PGAM5 (phosphoglycerate mutase family member 5) in Equus caballus [ENSECAP00000021833]

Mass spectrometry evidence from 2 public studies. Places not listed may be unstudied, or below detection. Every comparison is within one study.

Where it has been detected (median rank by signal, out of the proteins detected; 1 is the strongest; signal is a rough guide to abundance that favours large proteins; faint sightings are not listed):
- left ventricle: rank 1500 of 4500 (1 study)
- right atrium: rank 1600 of 4800 (1 study)
- right ventricle: rank 1600 of 4600 (1 study)
- common digital extensor tendon: rank 1500 of 3800 (1 study)
- superficial digital flexor tendon: rank 1600 of 4600 (1 study)
- left atrium: rank 1700 of 4500 (1 study)
- deep digital flexor tendon: rank 1700 of 3900 (1 study)